## Homo sapiens PROB1 – Proline-rich basic protein 1 [E7EW31]

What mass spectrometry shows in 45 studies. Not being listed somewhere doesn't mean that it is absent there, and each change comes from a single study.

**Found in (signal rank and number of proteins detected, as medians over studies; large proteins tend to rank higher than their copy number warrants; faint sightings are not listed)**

- soleus muscle  no. 530 of 3600 (1 study)
- skeletal muscle fibers  no. 410 of 2000 (6 studies, 350 to 1400)
- type 2 skeletal muscle fibers  no. 410 of 1900 (1 study)
- type 1 skeletal muscle fibers  no. 410 of 1900 (1 study)
- chorionic villi  no. 680 of 1500 (1 study)
- testis  no. 820 of 2000 (1 study)
- heart left ventricle  no. 1400 of 5500 (3 studies, 1300 to 1500)
- left ventricle  no. 1400 of 5000 (5 studies, 1200 to 2100)
- skeletal muscle  no. 950 of 2100 (15 studies, middle half 870 to 1000)
- interventricular septum  no. 1700 of 5400 (1 study)
- heart  no. 1900 of 4300 (2 studies, 1800 to 1900)
- myocardium  no. 1600 of 2800 (1 study)
- right atrium  no. 2500 of 5200 (2 studies, 2200 to 2700)
- left ventricle myocardium  no. 2000 of 2800 (1 study)
- iPSC-derived cardiomyocytes  no. 2600 of 4900 (2 studies, 2000 to 3200)
- cardiac organoids  no. 2300 of 3400 (1 study)
- left atrium  no. 3000 of 5300 (1 study)

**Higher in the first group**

- differentiation day 2 (48 h) vs proliferating myoblasts (day -1) — immortalized human KM155C25 skeletal muscle satellite cells — 1.6-fold (n=3)
- differentiation day 3 (72 h) vs proliferating myoblasts (day -1) — immortalized human KM155C25 skeletal muscle satellite cells — 2.4-fold (n=3)
- differentiation day 4 (96 h) vs proliferating myoblasts (day -1) — immortalized human KM155C25 skeletal muscle satellite cells — 3-fold (n=3)
- IGF1 supplementation vs none, day 3 of differentiation — primary human myotubes differentiated in culture from skeletal muscle myoblasts in serum-free medium — 3.9-fold (n=4)
- IGF1 supplementation vs none, day 5 of differentiation — primary human myotubes differentiated in culture from skeletal muscle myoblasts in serum-free medium — 2.6-fold (n=4)
- IGF1 supplementation vs none, day 8 of differentiation — primary human myotubes differentiated in culture from skeletal muscle myoblasts in serum-free medium — 1.5-fold (n=4)
- IGF1 supplementation vs none, day 9 of differentiation — primary human myotubes differentiated in culture from skeletal muscle myoblasts in serum-free medium — 1.8-fold (n=4); this study has 2 more such comparisons
- 8 weeks of resistance training vs before training, type II fibers — pooled type II muscle fibers from skeletal muscle of women — 1.5-fold (n=12)

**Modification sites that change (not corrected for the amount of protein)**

- S179 phosphorylation (E7EW31): 10% serum (10 min) vs untreated — human cardiac myocytes (HCM) in culture — 12-fold lower (n=4)
- S260 phosphorylation (E7EW31): 10% serum (10 min) vs untreated — human cardiac myocytes (HCM) in culture — 3.3-fold lower (n=4)
- S372 phosphorylation (E7EW31): advanced heart failure vs non-failing control — left ventricle myocardium of adult humans — 1.6-fold lower (n=8)
- S392 and/or S394 phosphorylation (E7EW31): advanced heart failure vs non-failing control — left ventricle myocardium of adult humans — 1.9-fold lower (n=8)
- S426 phosphorylation (E7EW31): advanced heart failure vs non-failing control — left ventricle myocardium of adult humans — 1.8-fold lower (n=8)
- S452 and/or S454 phosphorylation (E7EW31): advanced heart failure vs non-failing control — left ventricle myocardium of adult humans — 1.7-fold lower (n=8)
- S922 phosphorylation (E7EW31): advanced heart failure vs non-failing control — left ventricle myocardium of adult humans — 1.7-fold lower (n=8)